Gallus gallus MPC2, Mitochondrial pyruvate carrier [F1NU06]

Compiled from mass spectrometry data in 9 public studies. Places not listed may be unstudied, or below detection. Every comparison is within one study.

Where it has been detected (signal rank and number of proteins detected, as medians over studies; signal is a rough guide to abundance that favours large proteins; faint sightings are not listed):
  liver  #290 of 3300 (2 studies, 150 to 430)
  brain  #1600 of 6300 (1 study)
  chondrogenic micromass culture  #1800 of 5900 (1 study)
  midbrain  #2400 of 5800 (1 study)
  bursa of Fabricius (Gallus gallus with Reticuloendotheliosis virus)  #3200 of 5600 (1 study)
  DT40 cells  #3100 of 5100 (2 studies, 2400 to 3900)

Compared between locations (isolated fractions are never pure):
  migrasomes (trypsin) vs cell body [Gallus gallus embryo cells]: 1.5x higher (n=2)